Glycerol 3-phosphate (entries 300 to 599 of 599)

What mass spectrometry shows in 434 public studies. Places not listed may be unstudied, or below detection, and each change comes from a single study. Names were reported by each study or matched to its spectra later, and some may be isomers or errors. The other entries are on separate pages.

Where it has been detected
* soleus muscle (Mus musculus) [1 study]
* lung tumor-derived cell lines (Mus musculus) [1 study]
* 3T3-L1 cells (Mus musculus) [1 study]
* natural killer cells (Mus musculus) [1 study]
* astrocytes (Mus musculus) [1 study]
* small cell lung cancer cells (Mus musculus) [1 study]
* edible part (Musa acuminata) [1 study]
* leaf (Nicotiana tabacum) [1 study]
* leaf (Nicotiana tabacum with Cucumber mosaic virus) [1 study]
* edible part (Ocimum basilicum) [1 study]
* leaf (Ocimum basilicum) [1 study]
* skeletal muscle (Oryctolagus cuniculus) [1 study]
* leaf (Oryza sativa) [1 study]
* caryopsis (Oryza sativa) [1 study]
* whole plant (Oryza sativa) [1 study]
* leaf (Panicum maximum) [1 study]
* infected red blood cells (Plasmodium falciparum) [1 study]
* cultured cells (Porphyromonas gingivalis) [1 study]
* duodenum (Rattus norvegicus) [1 study]
* ileum (Rattus norvegicus) [1 study]
* retina (Rattus norvegicus) [1 study]
* renal medulla (Rattus norvegicus) [1 study]
* blood serum (Rattus norvegicus) [1 study]
* esophageal epithelium (Rattus norvegicus) [1 study]
* gastrocnemius muscle (Rattus norvegicus) [1 study]
* kidney (Rattus norvegicus) [1 study]
* lung (Rattus norvegicus) [1 study]
* brown adipose tissue (Rattus norvegicus) [1 study]
* white adipose tissue (Rattus norvegicus) [1 study]
* urine (Rattus norvegicus) [1 study]
* cerebral cortex (Rattus norvegicus) [1 study]
* right atrium (Rattus norvegicus) [1 study]
* cultured cells (Salmonella enterica subsp. enterica serovar Typhimurium) [1 study]
* adult female worms (Schistosoma mansoni) [1 study]
* ovary (Solanum lycopersicum) [1 study]
* seed (Solanum lycopersicum with Solanum pimpinellifolium) [1 study]
* edible part (Solanum lycopersicum) [1 study]
* fruit (Solanum lycopersicum) [1 study]
* edible part (Solanum tuberosum) [1 study]
* edible part (Spinacia oleracea) [1 study]
* cultured cells (Staphylococcus aureus) [1 study]
* feces (Sus scrofa) [1 study]
* feces (Sus scrofa with Escherichia coli) [1 study]
* liver (Sus scrofa) [1 study]
* root (Thesium chinense) [1 study]
* haustorium (Thesium chinense) [1 study]
* cultured cells (Toxoplasma gondii) [1 study]
* tachyzoites (Toxoplasma gondii) [1 study]
* cultured cells (Trypanosoma brucei brucei) [1 study]
* seed (Vigna unguiculata) [1 study]
* wine (Vitis vinifera) [1 study]
* tadpole (Xenopus tropicalis) [1 study]
* whole tadpole (Xenopus tropicalis) [1 study]
* shoot (Zea mays) [1 study]
* edible part (Zea mays) [1 study]
* leaf (Zea mays) [1 study]
* kernel (Zea mays) [1 study]
* small intestine contents (microbial community with Mus musculus) [1 study]
* cecal contents (microbial community with Mus musculus) [1 study]
* dental plaque (microbial community with Homo sapiens) [1 study]
* cecal microbiota (microbial community) [1 study]
* open ocean surface seawater (microbial community) [1 study]
* feces (microbial community with Canis lupus familiaris) [1 study]
* seawater (microbial community) [1 study]
* oceanic water column (microbial community) [1 study]

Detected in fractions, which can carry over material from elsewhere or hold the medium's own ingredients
* cultured cells, culture medium (Escherichia coli) [2 studies]
* skeletal muscle, mitochondrial matrix (Mus musculus) [2 studies]
* skeletal muscle, extramitochondrial buffer (Mus musculus) [2 studies]
* cultured cells, culture medium (Acinetobacter johnsonii) [1 study]
* cultured cells, culture medium (Acinetobacter radioresistens) [1 study]
* cultured cells, culture medium (Acutalibacter muris) [1 study]
* cultured cells, culture medium (Akkermansia muciniphila) [1 study]
* egg, polar extract (Apis mellifera) [1 study]
* cultured cells, culture medium (Bacteroides caecimuris) [1 study]
* cultured cells, culture medium (Bifidobacterium animalis) [1 study]
* cultured cells, culture medium (Blautia coccoides) [1 study]
* cultured cells, culture medium (Clostridium innocuum) [1 study]
* cultured cells, culture medium (Eggerthella lenta) [1 study]
* cultured cells, culture medium (Enterocloster clostridioformis) [1 study]
* cultured cells, culture medium (Enterococcus faecalis) [1 study]
* cultured cells, culture medium (Flavonifractor plautii) [1 study]
* cardiac fibroblasts, culture medium (Homo sapiens) [1 study]
* CAR-T cells, culture medium (Homo sapiens) [1 study]
* cultured cells, culture medium (Limosilactobacillus reuteri) [1 study]
* cultured cells, culture medium (Muribaculum intestinale) [1 study]
* skeletal muscle, mitochondria (Mus musculus) [1 study]
* HL-1 cells, culture medium (Mus musculus) [1 study]
* heart interstitial fluid, interstitial fluid (Mus musculus) [1 study]
* kidney interstitial fluid, interstitial fluid (Mus musculus) [1 study]
* liver interstitial fluid, interstitial fluid (Mus musculus) [1 study]
* lung interstitial fluid, interstitial fluid (Mus musculus) [1 study]
* mesenchymal stem cells, cytosol (Mus musculus) [1 study]
* mesenchymal stem cells, mitochondria (Mus musculus) [1 study]
* cultured cells, culture medium (Turicimonas muris) [1 study]
* cultured cells, culture medium (Veillonella parvula) [1 study]

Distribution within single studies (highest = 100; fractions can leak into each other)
* Canis lupus familiaris: duodenum 100, ileum 22, colon 6, rectum 4
* Mus musculus: thalamus 100, cerebellum 76, basal ganglia 72, midbrain 70, down to hippocampus 44
* Mus musculus: liver 100, kidney 89, heart 52, lung 6
* Mus musculus: heart interstitial fluid interstitial fluid 100, kidney interstitial fluid interstitial fluid 89, lung interstitial fluid interstitial fluid 78, liver interstitial fluid interstitial fluid 16
* Homo sapiens: HK-2 cells 100, 786-M2A cells 76, 786-M1A cells 52, 786-O cells 28

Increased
* mouse 3T3-L1 cells; MDI differentiation day 4 vs undifferentiated: 4.3-fold (n=3)
* mouse 3T3-L1 cells; MDI differentiation day 8 vs undifferentiated: 4.3-fold (n=3)
* mouse 3T3-L1 cells; day 7 of differentiation vs day 0, control siRNA: 17-fold (n=3)
* mouse 3T3-L1 cells; dimethyl-α-KG vs none, Idh3b siRNA, day 7 of differentiation: 1.7-fold (n=3)
* human A549 lung cancer cells with doxycycline-inducible NRF2 shRNA and shRNA-resistant full-length NRF2; doxycycline (endogenous NRF2 knockdown, full-length NRF2 rescue) vs no doxycycline: 1.8-fold (n=4)
* human BIN-67 ovarian cancer cells; glutamine deprivation (24 h) vs untreated: 4.8-fold (n=4)
* serum of adult people; Crohn disease vs non-IBD controls: 2.4-fold (n=20)
* serum of adult people; ulcerative colitis vs non-IBD controls: 1.8-fold (n=20)
* bone marrow-derived macrophages from wild-type mice; LPS priming vs untreated: 3.1-fold (n=4)
* bone marrow-derived macrophages from WT mice; heat-killed E. coli (18 h) vs untreated: 2.1-fold (n=6)
* brain of 1-year-old rats; HIP human amylin transgenic vs wild type: 4.1-fold (n=10)
* human iPSC-derived brain organoids; PTEN, TP53, CDKN2A and CDKN2B knockout vs wild type, both 1 month old: 1.6-fold (n=5)
* human iPSC-derived brain organoids; PTEN and TP53 knockout vs wild type, both 4 months old: 2.6-fold (n=5)
* human iPSC-derived brain organoids; PTEN, TP53, CDKN2A and CDKN2B knockout vs wild type, both 4 months old: 2.1-fold (n=5)
* human iPSC-derived brain organoids; PTEN, TP53 and NF1 knockout vs wild type, all 4 months old: 2.4-fold (n=5)
* human BT-474 breast cancer cells (intracellular metabolites); 1 uM Fasnall vs untreated: 7-fold (n=3)
* human BT-474 breast cancer cells (intracellular metabolites); 5 uM Fasnall vs untreated: 22-fold (n=3)
* human BT-474 breast cancer cells (intracellular metabolites); 40 uM Fasnall vs untreated: 12-fold (n=3)
* human BT-474 breast cancer cells (intracellular metabolites); 5 mM dimethylmalonate vs untreated: 2.7-fold (n=3)
* C2C12 myoblasts expressing FOXO1-estrogen receptor fusion protein; tamoxifen (24 h, FOXO1-ER activation) vs vehicle: 2-fold (n=3)
* OT-I CD8+ T cells from mouse spleen and lymph nodes, activated in culture with anti-CD3 and anti-CD28; GOT1 knockout vs wild type, activated for 24 h: 4.6-fold (n=3)
* cecal content of cefoperazone-treated adult C57BL/6 mice; 30 h after C. difficile challenge vs before challenge: 2.2-fold (n=7)
* cecal contents of BALB/c mice colonized with a 14-member synthetic human gut microbiota; fiber-rich vs fiber-free diet, both colonized with 14SM: 1.8-fold (n=4)
* cecal contents of BALB/c mice colonized with a 14-member synthetic human gut microbiota vs cecal contents of germ-free BALB/c mice; 14SM colonization vs germ-free, both on fiber-rich diet: 4.8-fold (n=4)
* cerebellum of male and female C57BL/6NCrl mice; 16 weeks vs 3 weeks old: 1.6-fold (n=16)
* trophozoite-stage Plasmodium falciparum 3D7 parasites in cultured human red blood cells; MMV000073 vs DMSO: 1.8-fold (n=4)
* trophozoite-stage Plasmodium falciparum 3D7 parasites in cultured human red blood cells; MMV397264 vs DMSO: 1.7-fold (n=4)
* trophozoite-stage Plasmodium falciparum 3D7 parasites in cultured human red blood cells; OSM-S-313 vs DMSO: 1.5-fold (n=4)
* cultured bloodstream-form Trypanosoma brucei brucei strain 427 cells; MIPS15 (1 µM, 5 h) vs DMSO: 2.2-fold (n=4)
* Saccharomyces cerevisiae cells grown in YPGE medium; 37 °C vs 30 °C, atg32 null: 2.1-fold (n=5)
* Saccharomyces cerevisiae cells grown in YPAD medium; gem1 knockout vs wild-type, both DMSO: 1.5-fold (n=4)
* culture medium conditioned by mouse non-small-cell lung cancer tumor-derived cell lines; PolG D256A mutant vs wild-type PolG tumor-derived cell lines: 3.4-fold (n=4)
* L4-L5 dorsal root ganglia of adult mice injected with AAV9-Pirt; PP2Cm conditional knockout vs control: 1.8-fold (n=6)
* whole zebrafish embryos at 48 h post-fertilization; 5 nM rotenone vs vehicle (DMSO): 2.5-fold (n=3)
* whole zebrafish embryos at 48 h post-fertilization; 40 uM Fasnall vs vehicle (DMSO): 1.6-fold (n=3)
* feces of germ-free C57BL/6 mice; Clostridia consortium colonization vs germ-free: 7.7-fold (n=4)
* stool of people with primary Clostridioides difficile infection; week 4 vs week 1 after diagnosis: 1.6-fold (n=36)
* feces of female C57BL/6J mice bearing subcutaneous tumors; high-cellulose purified diet with 8% inulin vs low-fiber purified diet, both with anti-PD-1: 7.2-fold (n=6)
* mouse Fh1-/- kidney-derived cell clones CL1 and CL19 vs mouse Fh1fl/fl kidney-derived cells; Fh1 knockout vs Fh1fl/fl, both with non-targeting siRNA: 2.6-fold (n=5)
* heart tissue of 1-year-old rats; human amylin transgenic (HIP) vs wild type: 3.3-fold (n=8)
* hearts of Sprague-Dawley rats, ex vivo perfused; ischemia-reperfusion injury vs no injury, in sedentary rats: 7.5-fold (n=10)
* hearts of Sprague-Dawley rats, ex vivo perfused; ischemia-reperfusion injury vs no injury, in exercise-trained rats: 3.3-fold (n=8)
* heart tissue of mice; SLU-PP-915 vs vehicle, both after transverse aortic constriction: 3.4-fold (n=5)
* heart tissue of mice; SLU-PP-915 vs vehicle, both after sham surgery: 2.1-fold (n=4)
* heart ventricles of 10-week-old male mice; ZT18 vs ZT6 in Rev-erb knockout: 1.7-fold (n=3)
* human HEK293T cells; UQCRC1 knockout vs wild type: 3-fold (n=6)
* human HEK293T cells with reconstituted ChREBP-MLX; GPD1 overexpression vs GFP: 3.4-fold (n=3)
* human HOG oligodendroglioma cells expressing IDH1 R132H vs human HOG oligodendroglioma cells expressing empty vector; IDH1 R132H vs empty vector, both with DMSO: 1.7-fold (n=8)
* Schwann cells derived from human pluripotent stem cells; bupropion vs no drug, both in 30 mM glucose: 5-fold (n=4)
* human HTR-8/SVneo trophoblast cells; DCVC (12 h) vs untreated: 1.6-fold (n=5)
* intestinal epithelial cells from the proximal small intestine of adult Dars2 fl/fl mice; Dars2 knockout vs control, both Dars2 fl/fl mice given tamoxifen: 4.4-fold (n=8)
* human K562 cells; inosine vs vehicle, in 100 nM folic acid: 1.5-fold (n=3)
* human K562 cells; 100 nM folic acid for 8 days vs 2,000 nM folic acid: 3.1-fold (n=3)
* human adjacent normal kidney tissue from patients with clear cell renal cell carcinoma; warm ischaemia (10-60 min) after resection vs intraoperative in vivo sampling: 3.9-fold (n=5)
* human Kuramochi ovarian cancer cells, drug-naive parental; olaparib (320 uM, 24 h) vs untreated: 2.4-fold (n=3)
* human Kuramochi ovarian cancer cells adapted to 320 uM olaparib vs human Kuramochi ovarian cancer cells, drug-naive parental; olaparib-resistant (T320) vs drug-naive parental, both off drug: 2.1-fold (n=3)
* liver of adult male C57BL/6N mice; high-fat chow vs control chow: 2-fold (n=7)
* liver of adult mice; 11 Gy irradiation vs no irradiation, both after saline infusion: 1.9-fold (n=4)
* liver of aged mice vs liver of aged C57BL/6 mice; Berkeley sickle cell model vs wild type: 3-fold (n=8)
* liver of adult zebrafish; antimicrobials vs untreated control: 2.3-fold (n=8)
* human MDA-MB-231 breast cancer cells; radioresistant vs parental cells: 3.1-fold (n=5)
* human MDA-MB-468 breast cancer cells; homocysteine medium (12 h) vs methionine medium: 1.7-fold (n=4)
* human MDA-MB-468 breast cancer cells; homocysteine medium (24 h) vs methionine medium: 2.3-fold (n=4)
* human MDA-MB-468 breast cancer cells; homocysteine medium (48 h) vs methionine medium: 2.8-fold (n=4)
* mouse erythroleukemia (MEL) cells; inosine vs vehicle, both in 2,000 nM folic acid: 2.7-fold (n=3)
* human NALM6 leukemia cells; BCS vs vehicle: 12-fold (n=3)
* human NALM6 leukemia cells; BCS vs vehicle: 21-fold (n=3)
* human NALM6 B-cell acute lymphoblastic leukemia cells; BCS copper chelation (6-8 days) vs vehicle: 34-fold (n=3)
* human NALM6 B-cell acute lymphoblastic leukemia cells; ADDA 5 complex IV inhibitor (24 h) vs vehicle: 2.2-fold (n=3)
* neutrophils isolated from human blood; severe vs mild COVID-19: 1.9-fold (n=26)
* human red blood cells cultured in vitro; bilirubin (41 µM, 12 h) vs DMSO, infected cells: 1.5-fold (n=5)
* leukodepleted packed red blood cells from healthy adult donors in ACD-A/AS-3 additive solution, cold-stored; 42 days of cold storage vs 1 day: quantified only in day 42 (n=6)
* human REH leukemia cells; BCS vs vehicle: 5.2-fold (n=3)
* right atrial tissue of ex vivo Langendorff-perfused rat hearts; 25 min ischemia with 30 min reperfusion vs non-ischemic control: 1.5-fold (n=3)
* seeds of cowpea (Vigna unguiculata); soaked 5 h vs control (unsoaked) seeds: 1.6-fold (n=3)
* seeds of cowpea (Vigna unguiculata); 35 °C vs 25 °C germination, both dark and 80% water: 1.8-fold (n=3)
* seeds of Lens culinaris cv. Anicia; early imbibition at 25°C (12 h) vs dry seeds: 3.1-fold (n=3)
* seeds of Lens culinaris cv. Anicia; early imbibition at 30°C (8 h) vs dry seeds: 3.6-fold (n=3)
* human SEM leukemia cells; SLC31A1 knockout vs intergenic control sgRNA: 3.6-fold (n=6)
* human SEM leukemia cells; BCS vs vehicle: 4.4-fold (n=3)
* human SEM leukemia cells expressing RFP; SLC31A1 knockout vs control intergenic sgRNA, both expressing RFP: 4-fold (n=3)
* human SEM leukemia cells expressing RFP; 50 uM BCS for 14 days vs vehicle, in RFP-expressing cells: 6.5-fold (n=3)
* human SEM leukemia cells overexpressing AOX; 50 uM BCS for 14 days vs vehicle, in AOX-overexpressing cells: 2.5-fold (n=3)
* human SEM leukemia cells; BCS vs vehicle: 5.1-fold (n=3)
* human SEM leukemia cells expressing Cas9 and an SLC31A1-targeting sgRNA vs human SEM leukemia cells expressing Cas9 and a control intergenic sgRNA; SLC31A1 knockout vs control sgRNA, both vehicle: 2.5-fold (n=3)
* human SEM leukemia cells; 100 µM TTM (6 h) vs DMSO (2 h): 1.5-fold (n=3)
* human SEM leukemia cells; BCS vs vehicle: 5.2-fold (n=3)
* human SEM B-cell acute lymphoblastic leukemia cells; BCS copper chelation (6-8 days) vs vehicle: 8.7-fold (n=3)
* human SEM B-cell acute lymphoblastic leukemia cells; ADDA 5 complex IV inhibitor (24 h) vs vehicle: 2.6-fold (n=3)
* human SGBS cells differentiated into adipocytes in culture (intracellular extracts); rosiglitazone vs no rosiglitazone, both with GW9662: 2.9-fold (n=4)
* human SGBS cells differentiated in culture into adipocytes; rosiglitazone vs untreated differentiation: 21-fold (n=4)
* shoots of Arabidopsis thaliana accession Col-0; nitrogen deficiency vs nitrogen sufficient, both well watered: 2.8-fold (n=6)
* shoots of Arabidopsis thaliana accession Col-0; combined drought and nitrogen deficiency vs well watered nitrogen sufficient: 1.7-fold (n=8)
* shoots of Arabidopsis thaliana accession Bur-0; nitrogen deficiency vs nitrogen sufficient, both well watered: 2.7-fold (n=7)
* shoots of Arabidopsis thaliana accession Cvi-0; nitrogen deficiency vs nitrogen sufficient, both well watered: 1.7-fold (n=7)
* quadriceps muscle of 8-month-old male mice; ZT22 vs ZT10 in wild type: 9.9-fold (n=3)
* spleen of aged C57BL/6 mice; Berkeley sickle cell disease model vs wild type: 2.6-fold (n=8)
* human U2OS osteosarcoma cells with AP20187-dimerizable PERK; AP20187 8 h vs vehicle, wild-type ATF4: 1.5-fold (n=3)
* human U2OS osteosarcoma cells with AP20187-dimerizable PERK; AP20187 24 h vs vehicle, wild-type ATF4: 2-fold (n=3)
* uterine fluid of Holstein dairy cows; cows with metritis vs matched cows without metritis, on the day of metritis diagnosis: 1.9-fold (n=52)

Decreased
* mouse 3T3-L1 cells; MDI differentiation day 2 vs undifferentiated: 2.3-fold (n=3)
* mouse 3T3-L1 cells; Idh3b siRNA vs control siRNA, day 7 of differentiation: 6-fold (n=3)
* mouse 4T1 breast cancer cells; 4T1-SkM subline vs parental 4T1: 3.2-fold (n=3)
* human 786-O clear cell renal carcinoma cells cultured in Plasmax with 2.5% FBS vs human HK2 renal proximal tubule epithelial cells cultured in Plasmax with 2.5% FBS; 786-O ccRCC cells vs HK2 renal epithelial cells: 2.6-fold (n=12)
* human A375 melanoma cells; vemurafenib-resistant vs parental: 1.6-fold (n=4)
* human A375 melanoma cells; ranolazine vs no ranolazine in vemurafenib-resistant cells: 1.6-fold (n=4)
* blood plasma of non-obese diabetic (NOD) mice; type 1 diabetes (hyperglycemic) vs non-diabetic: 1.8-fold (n=30)
* fasting blood plasma of obese women; type 2 diabetes vs non-diabetic, both obese: 1.6-fold (n=12)
* serum of adult male C57BL/6J mice; continuous isoflurane anesthesia vs cervical dislocation: 4.1-fold (n=7)
* serum of adult male C57BL/6J mice; ketamine anesthesia vs cervical dislocation: 3.5-fold (n=7)
* serum of adult male C57BL/6J mice; pentobarbital anesthesia vs cervical dislocation: 2.3-fold (n=7)
* serum of adult male C57BL/6J mice; ozone vs air exposure, both on normal drinking water: 1.5-fold (n=8)
* serum of Brahman calves; 4 days after weaning vs at weaning, in calm male calves: 2.2-fold (n=5)
* serum of patients tested for SARS-CoV-2; severe COVID-19 vs SARS-CoV-2 negative: 1.8-fold (n=15)
* bone marrow-derived macrophages from mice; LPS + IFN-gamma (18 h) vs untreated, in Hif1a knockout cells: 1.6-fold (n=4)
* bone marrow-derived macrophages from mice; Hif1a knockout vs wild type, both with LPS + IFN-gamma for 18 h: 1.8-fold (n=4)
* bone marrow-derived macrophages from mice, cultured with L929-conditioned medium; LPS priming and ATP stimulation vs untreated: 3.9-fold (n=4)
* human BT-474 breast cancer cells (intracellular metabolites); 40 uM Fasnall plus 5 mM dimethylmalonate vs 40 uM Fasnall alone: 3.6-fold (n=3)
* mature seeds (caryopses) of rice; cultivar Kasalath (indica) vs cultivar Nipponbare (japonica): 1.5-fold (n=4)
* activated CD8+ T cells from mouse spleen and lymph nodes, cultured in vitro; GOT1 knockout vs wild type, in serine-free medium: 2.2-fold (n=3)
* activated splenic naive CD8+ T cells from male C57BL/6J mice, cultured with anti-CD3, anti-CD28 and IL-2 for 24 h; G6pd knockout vs G6pd control: 4-fold (n=3)
* activated splenic CD8+ T cells from mice, cultured 24 h with anti-CD3, anti-CD28 and IL-2; Pgd knockout vs Pgd flox/flox control: 1.8-fold (n=3)
* cecal contents of adult C57BL/6 mice; streptomycin treatment vs untreated: 8-fold (n=4)
* cecal contents of C57BL/6J mice; high-fat diet (placebo water) vs chow diet: 16-fold (n=3)
* cecal contents of 129S1/SvImJ mice; vancomycin vs placebo, both on high-fat diet: 4.4-fold (n=4)
* luminal contents of the cecum of C57BL/6 mice; amoxicillin vs vehicle: 8-fold (n=6)
* brain cortex of rats; post-stroke depression model vs sham operation: 1.8-fold (n=6)
* fresh cerebrospinal fluid of CD-1 mice vs fresh cerebrospinal fluid of adult CD-1 mice; embryonic (E14.5) CSF vs adult female CSF, both fresh: 4.8-fold (n=4)
* fresh cerebrospinal fluid of CD-1 mice vs fresh cerebrospinal fluid of adult CD-1 mice; embryonic (E14.5) CSF vs adult male CSF, both fresh: 4.6-fold (n=4)
* frozen cerebrospinal fluid of CD-1 mice vs frozen cerebrospinal fluid of adult CD-1 mice; embryonic (E14.5) CSF vs adult female CSF, both frozen: 2.8-fold (n=4)
* frozen cerebrospinal fluid of CD-1 mice vs frozen cerebrospinal fluid of adult CD-1 mice; embryonic (E14.5) CSF vs adult male CSF, both frozen: 4-fold (n=4)
* luminal contents of the colon of C57BL/6 mice; amoxicillin vs vehicle: 3.5-fold (n=5)
* Salmonella Typhimurium ATCC 14028 cells grown in Luria-Bertani medium; LPM virulence-inducing medium (4 h) vs LB rich medium: 3.8-fold (n=3)
* Salmonella Typhimurium ATCC 14028 cells grown in Luria-Bertani medium; LPM virulence-inducing medium (20 h) vs LB rich medium: 7.2-fold (n=3)
* cells of Staphylococcus aureus hVISA strain MM66; VISA mutant 2 vs parent strain MM66: 2-fold (n=3)
* cells of Staphylococcus aureus hVISA strain MM66; VISA mutant 3 vs parent strain MM66: 1.8-fold (n=3)
* bloodstream-form Trypanosoma brucei brucei RBP42Ty1 conditional knockdown cells; RBP42 knockdown (2 days) vs wild type: 1.6-fold (n=4)
* Saccharomyces cerevisiae cells grown in YPAD medium; rapamycin vs DMSO, gem1 knockout: 1.7-fold (n=4)
* culture supernatant of Muribaculum intestinale grown anaerobically in modified BHI broth vs uninoculated modified BHI broth processed like culture supernatants; Muribaculum intestinale culture vs uninoculated medium: 3-fold (n=4)
* met6 knockout Saccharomyces cerevisiae CEN.PK cells; 2 h methionine removal vs 0 h (methionine-supplemented): 3.1-fold (n=3)
* met6 knockout Saccharomyces cerevisiae CEN.PK cells; 15 h methionine removal vs 0 h (methionine-supplemented): 4.1-fold (n=3)
* SAM1 SAM2 double-knockout Saccharomyces cerevisiae cells (CEN.PK); 6 h after SAM withdrawal vs 0 h: 4.5-fold (n=3)
* SAM1 SAM2 double-knockout Saccharomyces cerevisiae cells (CEN.PK); 15 h after SAM withdrawal vs 0 h: 4-fold (n=3)
* luminal contents of the distal small intestine of C57BL/6 mice; amoxicillin vs vehicle: 3.7-fold (n=6)
* feces of weaned piglets; day 6 vs day -1 in sham-dosed controls: 6.2-fold (n=4)
* gastrocnemius muscle of 11-week-old male C57BL/6J mice; 7 days hindlimb immobilization vs control: 1.7-fold (n=4)
* heart of adult male C57BL/6J mice; continuous isoflurane anesthesia vs cervical dislocation: 7.5-fold (n=8)
* heart of adult male C57BL/6J mice; ketamine anesthesia vs cervical dislocation: 2.6-fold (n=8)
* heart of adult male C57BL/6J mice; pentobarbital anesthesia vs cervical dislocation: 7.9-fold (n=8)
* heart tissue of mice; CHCHD10 S55L mutant vs wild type at 125 days: 1.7-fold (n=6)
* heart ventricle of male mice; Rev-erbα/β cardiomyocyte knockout vs wild type, both on chow diet: 2.5-fold (n=3)
* heart ventricle of male mice; Rev-erbα/β cardiomyocyte knockout vs wild type, both on high-fat high-sucrose diet: 3.2-fold (n=3)
* heart ventricles of 10-week-old male mice; Rev-erb alpha/beta cardiomyocyte knockout vs wild type, both harvested at ZT18: 1.6-fold (n=3)
* human HT1080 cells; ML162 (10 µM, 2 h) vs DMSO: 4.2-fold (n=3)
* human HT1080 cells; ML210 (10 µM, 2 h) vs DMSO: 2.3-fold (n=3)
* human HT1080 cells; RSL3 (10 µM, 2 h) vs DMSO: 2.8-fold (n=3)
* HY19636 mouse pancreatic ductal adenocarcinoma cells; DON vs untreated: 1.6-fold (n=3)
* HY19636 mouse pancreatic ductal adenocarcinoma cells; DRP-104 vs untreated: 2.5-fold (n=3)
* human K562 cells; 1000 nM methotrexate (24 h) vs vehicle: 3.7-fold (n=10)
* human K562 cells; SHIN1 (1.25 uM, 48 h) vs vehicle, both in 2000 nM folic acid: 3-fold (n=3)
* human K562 cells; 20 nM vs 2000 nM folic acid for 48 h: 1.5-fold (n=3)
* human K562 cells; 0 nM vs 2000 nM folic acid for 48 h: 1.8-fold (n=3)
* kidney of adult mice; cecal ligation and puncture sepsis (24 h) vs sham, both given 12C-serine: 2.1-fold (n=4)
* liver of adult male C57BL/6J mice; continuous isoflurane anesthesia vs cervical dislocation: 2.2-fold (n=8)
* liver of adult male C57BL/6J mice; ketamine anesthesia vs cervical dislocation: 1.7-fold (n=8)
* liver of adult male C57BL/6J mice; pentobarbital anesthesia vs cervical dislocation: 1.5-fold (n=8)
* liver of 1-year-old rats; human amylin transgenic (HIP) vs wild type: 2-fold (n=10)
* liver of pigs; Pseudomonas aeruginosa sepsis (18 h) vs saline infusion: 1.6-fold (n=9)
* human MDS-L myelodysplastic syndrome cells; 100 nM OT82 vs untreated: 2.3-fold (n=4)
* mouse erythroleukemia (MEL) cells in culture; 100 nM folic acid for 4 days vs 2,000 nM folic acid: 1.5-fold (n=4)
* mouse erythroleukemia (MEL) cells in culture; 100 nM folic acid for 6 days vs 2,000 nM folic acid: 1.8-fold (n=3)
* mouse erythroleukemia (MEL) cells in culture; 100 nM folic acid for 8 days vs 2,000 nM folic acid: 1.8-fold (n=3)
* mitochondrial fraction of mouse bone marrow mesenchymal stem cells, cultured; hypoxia vs normoxia: 1.6-fold (n=4)
* human MOLT16 leukemia cells; BCS plus copper chloride vs BCS alone: 2.6-fold (n=3)
* human NALM6 leukemia cells; BCS plus copper chloride vs BCS alone: 22-fold (n=3)
* differentiated mouse podocyte cell line cells; Tug1 knockdown vs pLKO control: 2.3-fold (n=3)
* quadriceps muscle of 6-month-old male DBA/2J-mdx mice; once-weekly prednisone vs vehicle: 2.8-fold (n=3)
* human REH leukemia cells; BCS plus copper chloride vs BCS alone: 6.2-fold (n=3)
* human SEM leukemia cells; BCS with CuCl2 rescue vs BCS alone: 6.2-fold (n=3)
* human SEM leukemia cells overexpressing AOX vs human SEM leukemia cells expressing RFP; AOX overexpression vs RFP, both treated with 50 uM BCS: 3.1-fold (n=3)
* human SEM leukemia cells; pyruvate and uridine supplementation vs none, both with 50 uM BCS: 4.1-fold (n=3)
* human SEM leukemia cells; pyruvate and uridine vs vehicle: 4.6-fold (n=3)
* human SEM leukemia cells expressing Cas9 and a control intergenic sgRNA; pyruvate and uridine vs vehicle, in control sgRNA cells: 5.6-fold (n=3)
* human SEM leukemia cells expressing Cas9 and an SLC31A1-targeting sgRNA; pyruvate and uridine vs vehicle, in SLC31A1 knockout cells: 5.1-fold (n=3)
* gastrocnemius skeletal muscle of adult male C57BL/6J mice; continuous isoflurane anesthesia vs cervical dislocation: 2.5-fold (n=8)
* gastrocnemius skeletal muscle of adult male C57BL/6J mice; ketamine anesthesia vs cervical dislocation: 8.4-fold (n=8)
* gastrocnemius skeletal muscle of adult male C57BL/6J mice; pentobarbital anesthesia vs cervical dislocation: 4.6-fold (n=8)
* whole workers of the forest ant Aphaenogaster picea; two-week acclimation at 4 °C vs room temperature control: 2.7-fold (n=4)
* whole stage 41 Xenopus tropicalis tadpoles; human IMPDH2 S160del vs wild-type human IMPDH2 overexpression: 1.5-fold (n=5)

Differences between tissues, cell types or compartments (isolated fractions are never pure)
* Mus musculus; cerebellum vs cerebral cortex, both 16 weeks old: 1.6-fold higher (n=16)
* intestinal contents of healthy adult dogs; ileum vs duodenum: 4.6-fold lower (n=6)
* Mus musculus; kidney vs liver: 2.6-fold lower (n=3)
* Mus musculus; kidney vs liver: 3.1-fold lower (n=3)
* Mus musculus; liver vs kidney: 6-fold higher (n=3)
* Mus musculus; liver vs heart: 1.6-fold higher (n=8)
* Homo sapiens; liver vs pancreas cancer cell lines: 2-fold higher (n=25)
* Mus musculus interstitial fluid; liver vs heart interstitial fluid: 7-fold lower (n=8)
* Mus musculus; lung vs heart: 8.7-fold lower (n=7)
* Homo sapiens; CNS vs spleen, on copper replete diet: 1.6-fold lower (n=6)
* Mus musculus; tumor interstitial fluid vs plasma: 3.8-fold higher (n=14)